MBD5 – Methyl-CpG-binding domain protein 5, Homo sapiens [Q9P267]

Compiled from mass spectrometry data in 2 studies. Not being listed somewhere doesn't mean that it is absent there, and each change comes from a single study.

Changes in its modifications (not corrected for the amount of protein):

- K1402 acetylation (Q9P267): MS-275 (3 µM, 24 h) vs untreated, in human HAP1 cells: 1.5-fold lower (n=3)
- K1402 acetylation (Q9P267): HDAC2 knockout with catalytically inactive HDAC2 vs wild type, in human HAP1 cells: 2.2-fold higher (n=3)
- S246 phosphorylation (Q9P267): 10% serum (10 min) vs untreated, in human cardiac myocytes (HCM) in culture: 2.4-fold higher (n=4)
- S246 phosphorylation (Q9P267): 10% serum (10 min) vs untreated, in human MIA PaCa-2 cells: 3-fold higher (n=4)
- S246 phosphorylation (Q9P267): 10% serum (10 min) vs untreated, in human ML-1 cells: 5.8-fold higher (n=4)
- S264 phosphorylation (Q9P267): 10% serum (10 min) vs untreated, in human ML-1 cells: 2.1-fold lower (n=4)
- S300 phosphorylation (Q9P267): 10% serum (10 min) vs untreated, in human cardiac myocytes (HCM) in culture: 43-fold higher (n=4)
- S300 phosphorylation (Q9P267): 10% serum (10 min) vs untreated, in human DLD-1 cells: 170-fold lower (n=4)
- S300 phosphorylation (Q9P267): 10% serum (10 min) vs untreated, in human ML-1 cells: 140-fold higher (n=4)
- T440 phosphorylation (Q9P267): 10% serum (10 min) vs untreated, in human cardiac myocytes (HCM) in culture: 12-fold lower (n=4)